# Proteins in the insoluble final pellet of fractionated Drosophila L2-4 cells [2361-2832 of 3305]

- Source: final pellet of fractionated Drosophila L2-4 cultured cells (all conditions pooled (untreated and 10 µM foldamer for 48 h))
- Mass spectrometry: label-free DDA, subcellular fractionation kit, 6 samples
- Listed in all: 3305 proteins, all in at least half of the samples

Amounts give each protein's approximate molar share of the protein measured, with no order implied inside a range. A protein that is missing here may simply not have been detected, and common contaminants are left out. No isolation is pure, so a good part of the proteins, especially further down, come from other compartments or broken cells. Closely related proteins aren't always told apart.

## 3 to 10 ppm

| symbol | name |
| --- | --- |
| 38C.55 | Lysosomal Pro-X carboxypeptidase |
| 4E-T | Eukaryotic translation initiation factor 4E transporter |
| Aats-pro | Prolyl-tRNA synthetase |
| AC | GH08173p |
| Acbp1 | Acyl-CoA binding protein 1, isoform A |
| Acbp7 | LD25952p |
| Acbp8 | LD35087p |
| Ack-like | Activated Cdc42 kinase-like |
| Adck1 | AarF domain-containing kinase 1 |
| Adi1 | Acireductone dioxygenase |
| Ae2 | Anion exchange protein |
| Ak3 | GTP:AMP phosphotransferase, mitochondrial |
| Ak6 | Adenylate kinase isoenzyme 6 homolog |
| alc | Alicorn, isoform B |
| Alg1 | ALG1, chitobiosyldiphosphodolichol beta-mannosyltransferase |
| Alg3 | Dolichyl-P-Man:Man5GlcNAc2-PP-dolichol alpha-1,3-mannosyltransferase Alg3 |
| Alg9 | Alpha-1,2-mannosyltransferase Alg9 |
| AMPKalpha | AMP-activated protein kinase alpha subunit, isoform A |
| Ank | Ankyrin, isoform B |
| Ankrd49 | Ankyrin repeat domain-containing protein 49 |
| anon-WO0140519.52 | LD28380p |
| anon-WO0172774.24 | UBX domain-containing protein 4 |
| Apc2 | Adenomatous polyposis coli 2, isoform B |
| aPKC | Atypical protein kinase C |
| Arfrp1 | ADP-ribosylation factor related protein 1 |
| Arp6 | Actin-related protein 6 |
| Asap | ArfGAP with SH3 domain, ANK repeat and PH domain-containing protein |
| ash2 | Set1/Ash2 histone methyltransferase complex subunit ASH2 |
| Atac3 | Ada2a-containing complex component 3, isoform B |
| Atg17 | Autophagy-related 17, isoform B |
| Atg18a | WD repeat domain phosphoinositide-interacting protein 2 |
| Atg3 | Autophagy-related 3 |
| Atg4a | Cysteine protease |
| Atg7 | Ubiquitin-like modifier-activating enzyme ATG7 |
| Bap170 | Brahma associated protein 170kD |
| BcDNA:AT30027 | FI08349p |
| BcDNA:LD21969 | Uncharacterized protein, isoform B |
| BcDNA:RE11282 | Uncharacterized protein |
| Bdbt | Protein Bride of doubletime |
| bdg | Sodium-dependent transporter bedraggled |
| betaggt-II | Geranylgeranyl transferase type-2 subunit beta |
| betaTub97EF | Tubulin beta chain |
| bip2 |  |
| Brd8 | Bromodomain containing 8 |
| btz | Protein CASC3 |
| Bug22 | Cilia- and flagella-associated protein 20 |
| bur | Glutamine amidotransferase |
| ca | Claret, isoform A |
| Caf1-105 | Chromatin assembly factor 1, p105 subunit |
| casp | Caspar, isoform C |
| Ccs | Superoxide dismutase |
| Cdk5 | Cyclin-dependent kinase 5 homolog |
| Cdk9 | Cyclin-dependent kinase 9 |
| Cds | Phosphatidate cytidylyltransferase, photoreceptor-specific |
| CenB1A | Centaurin beta 1A |
| CG10055 | Protein SHQ1 homolog |
| CG10336 | Protein TIPIN homolog |
| cg10466 | RNA-binding motif protein, X-linked 2 |
| CG11337-RD | Polyribonucleotide nucleotidyltransferase |
| CG11414-RA | RING-type E3 ubiquitin transferase |
| cg12129 | LD21545p |
| CG1218 | Histone PARylation factor 1-like |
| CG12375 | Beta-lactamase-like protein 2 homolog |
| CG12966 | Uncharacterized protein, isoform B |
| CG13372 | LD21943p |
| CG14043 | KIF-binding protein |
| CG14184-RB | Late endosomal/lysosomal adaptor and MAPK and MTOR activator 1 |
| CG14261 | LD28220p |
| CG14443 | Putative ATP-dependent RNA helicase CG14443 |
| CG14683 | Probable methyltransferase-like protein 15 homolog |
| CG15027 | Translation machinery-associated protein 16 homolog |
| CG1657 | Receptor-mediated endocytosis protein 6 homolog |
| CG16940-RC | Dis3 like 3-5 exoribonuclease 2, isoform A |
| CG2909 | ADP-ribosylarginine hydrolase CG2909 |
| CG30491;CG30495 | NADP-retinol dehydrogenase |
| CG32281 | tRNA (guanine(37)-N(1))-methyltransferase |
| CG4410 | Coenzyme Q8 |
| CG4572-RC | Carboxypeptidase |
| CG4593-RA | Coiled-coil domain-containing protein 25 |
| CG4709 | Zinc finger CCCH-type with G patch domain-containing protein |
| CG5004-RA | Uncharacterized protein, isoform B |
| CG5721 | Armadillo repeat-containing protein 6 homolog |
| CG5995 | LD37276p |
| CG6153 | PITH domain-containing protein CG6153 |
| CG7441-RA | Tryptophanyl-tRNA synthetase |
| CG7457 | Tonsoku-like protein |
| CG8399 | Putative ferric-chelate reductase 1 homolog |
| CG9561 | SD20656p |
| CG9630 | Probable ATP-dependent RNA helicase DDX55 homolog |
| CG9798 | Elongation of very long chain fatty acids protein |
| CG9947-RA | Cell cycle control protein 50A |
| CIAPIN1 | Anamorsin homolog |
| Cks30A | Cyclin-dependent kinases regulatory subunit |
| cliff | Madf and zinc finger protein 1 |
| Cmtr1 | Cap-specific mRNA (nucleoside-2'-O-)-methyltransferase 1 |
| Coq6 | Ubiquinone biosynthesis monooxygenase COQ6, mitochondrial |
| Cpes | Ceramide phosphoethanolamine synthase |
| Cpsf73 | Cleavage and polyadenylation specificity factor 73 |
| Crag | DENN domain-containing protein Crag |
| crm | EG:95B7.9 protein |
| Csat | CMP-sialic acid/UDP-galactose transporter |
| CstF-50 | Cleavage stimulation factor 50 kDa subunit |
| csul | Protein arginine N-methyltransferase 5 |
| csw | Tyrosine-protein phosphatase corkscrew |
| ct | Homeobox protein cut |
| CT19169 | GH09241p |
| CTCF | CTCF |
| Cyp6a17 | Probable cytochrome P450 6a17 |
| Cyp9c1 | Cytochrome P450 9c1 |
| dally | Division abnormally delayed protein |
| Dbp80 | DEAD-box helicase Dbp80 |
| DCP2 | Decapping protein 2, isoform A |
| Dcr-2 | Endoribonuclease Dcr-2 |
| DCTN1-p150 | Dynactin subunit 1 |
| Det | Deterin |
| Dg | Dystroglycan |
| dgt1 | KAT8 regulatory NSL complex subunit 2 |
| dgt6 | Augmin complex subunit dgt6 |
| Dhap-at | Dihydroxyacetone phosphate acyltransferase, isoform A |
| didum | Dilute class unconventional myosin, isoform C |
| dlg1 | Disks large 1 tumor suppressor protein |
| Dmel\CG10375 | LD07883p |
| Dmel\CG10916 | LD46221p |
| Dmel\CG10973 | LD28549p |
| Dmel\CG11110 | Mitochondrial inner membrane protease subunit 2 |
| Dmel\CG11123 | RH42110p |
| Dmel\CG11164 | Ribonuclease H2 subunit B |
| Dmel\CG11309 | GH24315p |
| Dmel\CG11436 | LD19190p |
| Dmel\CG11964 | LD41978p |
| Dmel\CG11970 | BcDNA.LD23876 |
| Dmel\CG12134 | WD repeat-containing protein 89 |
| Dmel\CG1227 | non-specific serine/threonine protein kinase |
| Dmel\CG1265 | Solute carrier family 66 member 3 |
| Dmel\CG13384 | SD05512p |
| Dmel\CG13390 | Mitochondrial ribosome-associated GTPase 2 |
| Dmel\CG13795 | FI17140p1 |
| Dmel\CG1407 | Palmitoyltransferase |
| Dmel\CG14544 | tRNA (adenine(58)-N(1))-methyltransferase catalytic subunit TRMT61A |
| Dmel\CG14646 | RE35255p |
| Dmel\CG14883 | FI21838p1 |
| Dmel\CG14971 | FI19868p1 |
| Dmel\CG15160 | FI24106p1 |
| Dmel\CG15439 | LD43150p |
| Dmel\CG15445 | LD38858p |
| Dmel\CG15561 | G-patch domain-containing protein |
| Dmel\CG1575 | LD45266p |
| Dmel\CG1635 | LD44914p |
| Dmel\CG16721 | LD23868p |
| Dmel\CG17219 | Histidine protein methyltransferase 1 homolog |
| Dmel\CG17271 | Uncharacterized protein, isoform A |
| Dmel\CG17597 | propanoyl-CoA C-acyltransferase |
| Dmel\CG18528 | RE57978p |
| Dmel\CG2186 | Uncharacterized protein, isoform A |
| Dmel\CG2246 | GH05377p |
| Dmel\CG2247 | LD23158p |
| Dmel\CG2608 | LD19544p |
| Dmel\CG2915 | Zinc carboxypeptidase A 1 |
| Dmel\CG2921 | Sugar phosphate phosphatase |
| Dmel\CG2931 | RNA-binding motif protein 42 |
| Dmel\CG2938 | LD22456p |
| Dmel\CG31637 | LD35051p |
| Dmel\CG3358 | Deoxyribonuclease TATDN1 |
| Dmel\CG3534 | Xylulose kinase |
| Dmel\CG3652 | Protein YIPF |
| Dmel\CG3803 | RE54691p |
| Dmel\CG3907 | GH07226p |
| Dmel\CG4554 | DRIM domain-containing protein |
| Dmel\CG4822 | FI05267p |
| Dmel\CG4884 | MIP05919p |
| Dmel\CG4908 | BCS1-like protein |
| Dmel\CG5068 | Protein phosphatase methylesterase 1 |
| Dmel\CG5112 | LD38433p |
| Dmel\CG5149 | MTOR-associated protein MEAK7 |
| Dmel\CG5555 | BRCA1-associated protein |
| Dmel\CG5613 | Mannosyl-glycoprotein endo-beta-N-acetylglucosaminidase |
| Dmel\CG5877 | Uncharacterized protein, isoform A |
| Dmel\CG5886 | GH01188p |
| Dmel\CG6293 | LD30822p |
| Dmel\CG6454 | Uncharacterized protein, isoform D |
| Dmel\CG6638 | Butyryl-CoA dehydrogenase |
| Dmel\CG7011 | Endoplasmic reticulum-Golgi intermediate compartment protein 3 |
| Dmel\CG7133 | DnaJ homolog subfamily B member 9 |
| Dmel\CG7289 | LD12115p |
| Dmel\CG7518 | Uncharacterized protein, isoform G |
| Dmel\CG7600 | Protein FAM91A1 |
| Dmel\CG7632 | SD17025p |
| Dmel\CG7685 | Uncharacterized protein, isoform B |
| Dmel\CG7789 | 3'(2'),5'-bisphosphate nucleotidase 1 |
| Dmel\CG8001 | GH28796p |
| Dmel\CG8300 | LP10445p |
| Dmel\CG8379 | LD21733p |
| Dmel\CG8460 | Chitinase domain-containing protein 1 |
| Dmel\CG8531 | LD27406p |
| Dmel\CG8547 | Uncharacterized protein, isoform C |
| Dmel\CG8569 | LD16826p |
| Dmel\CG9581 | GH19483p |
| Dmel\CG9784 | SD21513p |
| Dmel\CG9945 | DDB1- and CUL4-associated factor 11 homolog |
| dmIP6K | Kinase |
| dnt | Tyrosine-protein kinase Dnt |
| Dnz1 | Palmitoyltransferase |
| Dph5 | Diphthine methyl ester synthase |
| Drice | Caspase drICE |
| dup | Double parked, isoform A |
| eas | Ethanolamine kinase |
| eco | N-acetyltransferase eco |
| ECSIT | Evolutionarily conserved signaling intermediate in Toll pathway, mitochondrial |
| EDTP | BcDNA.LD23181 |
| EG:132E8.3 | EG:132E8.3 protein |
| eIF2B-alpha | eIF-2B GDP-GTP exchange factor subunit alpha |
| eIF2D | Eukaryotic translation initiation factor 2D |
| eIF4G2 | Eukaryotic translation initiation factor 4G2, isoform A |
| Eip63E | Ecdysone-induced protein 63E, isoform H |
| EloB | Elongin B |
| Elp1 | Elongator complex protein 1 |
| Elp3 | Elongator complex protein 3 |
| Elp5 | Elongator complex protein 5 |
| EndoG | Endonuclease |
| EP(2)2054 | RNA helicase |
| Exo70 | Exocyst complex component 7 |
| exu | Maternal protein exuperantia |
| faf | Probable ubiquitin carboxyl-terminal hydrolase FAF |
| Fbl6 | F-box and leucine-rich repeat protein 6, isoform A |
| fd68A | Fork head transcription factor long isoform |
| Fit1 | Unc-112-related protein |
| fliI | Protein flightless-1 |
| Fmo-2 | Flavin-containing monooxygenase |
| fmt | Fiery mountain, isoform B |
| fs(1)N | Solute carrier family 12 member 8 |
| FucTB | Alpha-(1,3)-fucosyltransferase B |
| G9a | G9a, isoform A |
| galectin | Galectin |
| GalT4 | LD29807p |
| gas | carboxylesterase |
| Gas41 | YEATS domain-containing protein 4 |
| GCC185 | FI04457p |
| gek | Serine/threonine-protein kinase Genghis Khan |
| Gga | Golgi-localized, gamma-adaptin ear containing, ARF binding protein |
| Golgin104 | Golgin 104 |
| Golgin84 | Golgin-84 |
| GPHR | Golgi pH regulator |
| GstO2 | Glutathione S transferase O2, isoform B |
| gw | Protein Gawky |
| HDAC4 | Histone deacetylase |
| heix | UbiA prenyltransferase domain-containing protein 1 homolog |
| Helz | Helicase with zinc finger, isoform B |
| Hen1 | Small RNA 2'-O-methyltransferase |
| Hexo1 | Beta-N-acetylhexosaminidase |
| Hmg-2 | High mobility group protein 2 |
| Hmt-1 | ABC-type heme transporter ABCB6 |
| hook | Protein hook |
| Hsp23 | Heat shock protein 23 |
| HUWE1 | HECT-type E3 ubiquitin transferase |
| Hyccin | GH21176p |
| Hydr1 | Alpha/beta hydrolase 1, isoform B |
| ima | LD36653p |
| Inr-a | Pcf11 cleavage and polyadenylation factor subunit, isoform E |
| IntS14 | Integrator complex subunit 14 |
| Ipk2 | Kinase |
| Iru | E3 ubiquitin-protein ligase Iruka |
| Kap-alpha1 | Importin subunit alpha |
| Kcmf1 | E3 ubiquitin-protein ligase Kcmf1 |
| KdelR | ER lumen protein-retaining receptor |
| Kdm2 | JmjC domain-containing histone demethylation protein 1 |
| ken | Transcription factor Ken |
| key | NF-kappa-B essential modulator |
| kibra | Protein kibra |
| Kif3C | Kinesin-like protein |
| kin17 | FI03293p |
| Klp31E | Kinesin-like protein at 31E, isoform E |
| krimp | Tudor domain-containing protein krimp |
| kuz | ADAM10 endopeptidase |
| l(2)10685 | NOL1/NOP2/Sun domain family member 4 |
| l(3)neo7 | U6 snRNA-associated Sm-like protein LSm8 |
| LanA | Laminin subunit alpha |
| Lhr | LD09786p |
| Lint-1 | L(3)mbt interacting protein 1, isoform A |
| Lint-O | L(3)mbt interactor in ovarian somatic cells, isoform A |
| Lrpprc2 | EG:BACN32G11.3 protein |
| MAGE | MAGE |
| MAP1A | Methionine aminopeptidase |
| mars | Guanylate kinase-associated protein mars |
| mats | MOB kinase activator-like 1 |
| Mau2 | MAU2 chromatid cohesion factor homolog |
| MBD-like | Methyl-CpG binding domain protein-like, isoform B |
| Mbs | Myosin binding subunit, isoform N |
| Mcm6 | DNA replication licensing factor Mcm6 |
| mdcds_8484 | Serine/threonine-protein kinase 11-interacting protein |
| MED15 | Mediator of RNA polymerase II transcription subunit 15 |
| MED20 | Mediator of RNA polymerase II transcription subunit 20 |
| MED26 | Mediator of RNA polymerase II transcription subunit 26 |
| MED7 | Mediator of RNA polymerase II transcription subunit 7 |
| meigo | Solute carrier family 35 member B1 homolog |
| MESK2 | Misexpression suppressor of KSR 2, isoform K |
| MESR3 | Misexpression suppressor of ras 3 |
| Mettl14 | N(6)-adenosine-methyltransferase non-catalytic subunit METTL14 |
| Mf | MIP06926p |
| mfrn | Mitoferrin |
| Mgat1 | Alpha1,3-mannose beta1,2-N-acetylglucosaminyltransferase 1 |
| Mical | [F-actin]-monooxygenase Mical |
| mIF3 | IP07950p |
| Miga | Mitoguardin |
| Mipp2 | 2,3-bisphosphoglycerate 3-phosphatase |
| Miro | Mitochondrial Rho GTPase |
| Mondo | FI20159p1 |
| mora | Cysteine and histidine-rich domain-containing protein morgana |
| Motor | Protein movement modulator |
| mRpL41 | Large ribosomal subunit protein mL41 |
| mRpS11 | Mitochondrial ribosomal protein S11 |
| mRRF1 | Ribosome-recycling factor, mitochondrial |
| msd5 | Augmin complex subunit msd5 |
| msl-1 | Protein male-specific lethal-1 |
| msl-3 | Protein male-specific lethal-3 |
| mTerf3 | Transcription termination factor 3, mitochondrial |
| mus201 | FI23547p1 |
| Mvl | Protein Malvolio |
| mys | Integrin beta-PS |
| Nak | Numb-associated kinase, isoform A |
| ND-13B | NADH dehydrogenase (Ubiquinone) 13 kDa B subunit |
| ND-ACP | Acyl carrier protein, mitochondrial |
| Neos | Neosin, isoform A |
| Nepl6 | LP16634p |
| nesd | Protein nessun dorma |
| Nin | Ninein homolog |
| Nipped-A | Transcription-associated protein 1 |
| nolo | No long nerve cord, isoform F |
| Nsun5 | 28S rRNA (cytosine-C(5))-methyltransferase |
| NtR | NtR, isoform B |
| Nuak | FI03914p |
| Orc5 | Origin recognition complex subunit 5 |
| OXA1L | BcDNA.GH02220 |
| oys | Lysophospholipid acyltransferase 6 |
| p115 | General vesicular transport factor p115 |
| pasha | Partner of drosha, isoform B |
| PCID2 | PCI domain-containing protein 2 homolog |
| Pdpr | FI22513p1 |
| pds5 | Precocious dissociation of sisters 5, isoform A |
| pea | ATP-dependent RNA helicase DHX8 |
| Pex11 | Peroxin 11 |
| PGS1 | CDP-diacylglycerol--glycerol-3-phosphate 3-phosphatidyltransferase |
| PhLP2 | Phosducin-like protein 2 |
| phr | DNA photolyase |
| PIG-U | LD37974p |
| PIG-X | Phosphatidylinositol-glycan biosynthesis class X protein |
| PIP4K | Phosphatidylinositol 5-phosphate 4-kinase, isoform A |
| pita | Zinc finger protein pita |
| Pkn | Protein kinase C |
| PMP34 | Peroxisomal membrane protein 34, isoform A |
| Pmp70 | Peroxisomal membrane protein 70 kDa, isoform C |
| Poc1 | POC1 centriolar protein homolog |
| poe | Protein purity of essence |
| PolD1 | DNA polymerase delta catalytic subunit |
| Pop2 | CCR4-NOT transcription complex subunit 7 |
| PPP4R2r | Serine/threonine-protein phosphatase 4 regulatory subunit 2 |
| PpV | Serine/threonine-protein phosphatase 6 catalytic subunit |
| Prat | Amidophosphoribosyltransferase |
| psidin | Phagocyte signaling-impaired protein |
| ptr | EG:BACH48C10.5 protein |
| puf | Ubiquitin carboxyl-terminal hydrolase puf |
| Pus1 | Pseudouridine synthase 1, isoform B |
| put | Serine/threonine-protein kinase receptor |
| Pxn | Peroxidasin |
| Q8MMD3 | Epidermal growth factor receptor pathway substrate clone 15, isoform C |
| Q9VA71 | FI19924p1 |
| r2d2 | LD06392p |
| Rab21 | Rab21, isoform A |
| RagA-B | GH04846p |
| Rbcn-3A | Rabconnectin-3A |
| Rbcn-3B | Rabconnectin-3B, isoform A |
| rgn | BcDNA.GH11973 |
| rho-4 | Rhomboid protease |
| rho-7 | Presenilins-associated rhomboid-like protein, mitochondrial |
| RhoGAP15B | Rho GTPase activating protein at 15B, isoform B |
| RhoGAPp190 | Rho GTPase-activating protein 190 |
| Rilpl | RILP-like protein homolog |
| Rim2 | Mitochondrial carrier protein Rim2 |
| Rlip | RalA-binding protein 1 |
| Rnf11 | GEO07743p1 |
| Rok | Non-specific serine/threonine protein kinase |
| Rox8 | Rox8, isoform B |
| Rpp25 | FI09323p |
| Rpp30 | GH06023p |
| Rrp42 | Ribosomal RNA-processing protein 42 |
| Rrp6 | Exosome complex component 10 homolog |
| rswl | Mitochondrial ribonuclease P protein 1 homolog |
| rumi | O-glucosyltransferase rumi |
| SamDC | S-adenosylmethionine decarboxylase proenzyme |
| Samtor | S-adenosylmethionine sensor upstream of mTORC1 |
| SCaMC | Short Calcium-binding mitochondrial carrier, isoform D |
| Sce | E3 ubiquitin-protein ligase RING1 |
| Sec10 | Exocyst complex component 5 |
| Sec3 | Exocyst complex component 1 |
| Sep15 | CG7484 protein |
| Set1 | Histone-lysine N-methyltransferase SETD1 |
| Setd3 | Actin-histidine N-methyltransferase |
| Sf3b5 | Splicing factor 3B subunit 5 |
| Sfxn1-3 | Sideroflexin-1-3 |
| sicily | NADH dehydrogenase (ubiquinone) complex I, assembly factor 6 homolog |
| sigmar | Protein salivary glands marred |
| sip3 | E3 ubiquitin-protein ligase HRD1 |
| sktl | Phosphatidylinositol 4-phosphate 5-kinase type-1 sktl |
| SMC5 | Structural maintenance of chromosomes protein 5 |
| Smu1 | WD40 repeat-containing protein SMU1 |
| Smyd5 | Histone-lysine N-trimethyltransferase SMYD5 |
| SNF4Agamma | LD22662p |
| Snx16 | SD19533p |
| SP2637 | N-terminal amidohydrolase 1, isoform C |
| Spn | Spinophilin, isoform F |
| Spn42Da | IP16419p |
| ssp | LD31163p |
| ssp2 | LD42058p |
| stai | RH02809p |
| Su(dx) | E3 ubiquitin-protein ligase Su(dx) |
| Su(fu) | Suppressor of fused homolog |
| Su(P) | Microsomal prostaglandin E synthase 2 |
| Su(var)2-10 | LD27861p |
| Su(var)3-7 | Protein suppressor of variegation 3-7 |
| su(w[a]) | Protein suppressor of white apricot |
| Sulf1 | Extracellular sulfatase SULF-1 homolog |
| svr | Carboxypeptidase D |
| Syx18 | Syntaxin-18 |
| T3dh | Probable hydroxyacid-oxoacid transhydrogenase, mitochondrial |
| Taf1 | Transcription initiation factor TFIID subunit 1 |
| TAF1B | TATA box-binding protein-associated factor RNA polymerase I subunit B |
| Taf5 | Transcription initiation factor TFIID subunit 5 |
| Tango14 | Ditrans,polycis-polyprenyl diphosphate synthase ((2E,6E)-farnesyldiphosphate specific) |
| Tango5 | FI17817p1 |
| Tcs1 | Threonylcarbamoyl-AMP synthase |
| TfIIB | Transcription initiation factor IIB |
| TfIIEbeta | Transcription initiation factor IIE subunit beta |
| thoc6 | THO complex subunit 6 |
| timeout | Timeout |
| TM9SF4 | Transmembrane 9 superfamily member |
| Tmem131 | Transmembrane protein 131 homolog |
| Tmem186 | Transmembrane protein 186 |
| Tmem63 | Mechanosensitive cation channel Tmem63 |
| Top3beta | DNA topoisomerase 3-beta |
| trc | Serine/threonine-protein kinase tricornered |
| Trf4-1 | Non-canonical poly(A) RNA polymerase protein Trf4-1 |
| Trm7-32 | tRNA (cytidine(32)-2'-O)-methyltransferase |
| Trs31 | Trafficking protein particle complex subunit 5 |
| Tsp96F | Tetraspanin |
| TTLL4A | Tubulin tyrosine ligase-like 4A, isoform K |
| tub | Protein Tube |
| TyrRS-m | Tyrosine--tRNA ligase, mitochondrial |
| Ugt35A1 | LD21102p |
| Ugt36A1 | IP04436p |
| unk | RING finger protein unkempt |
| Upf2 | RE04053p |
| Upf3 | FI21285p1 |
| Uqcc1 | Ubiquinol-cytochrome c reductase complex assembly factor 1 |
| Usp30 | Ubiquitin carboxyl-terminal hydrolase 30 homolog |
| Usp47 | Ubiquitin carboxyl-terminal hydrolase 47 |
| uzip | Protein unzipped |
| vir | Protein virilizer |
| Vta1 | Vacuolar protein sorting-associated protein VTA1 homolog |
| WASp | RE12101p |
| waw | Translation factor waclaw, mitochondrial |
| wdb | Serine/threonine protein phosphatase 2A regulatory subunit |
| Wdr33 | LD24014p |
| wfs1 | Wolframin |
| whd | Carnitine O-palmitoyltransferase |
| Xe7 | Xe7, isoform A |
| xmas | Protein xmas |
| Yeti | Bucentaur |
| yki | Transcriptional coactivator yorkie |
| YL-1 | Vacuolar protein sorting-associated protein 72 homolog |
| zfh1 | Zinc finger protein 1 |
| Zfrp8 | Zinc finger protein RP-8, isoform A |
| Zmynd8 | MYND-type zinc finger-containing chromatin reader Zmynd8 |
| ZnT49B | Solute carrier family 30 member 9 |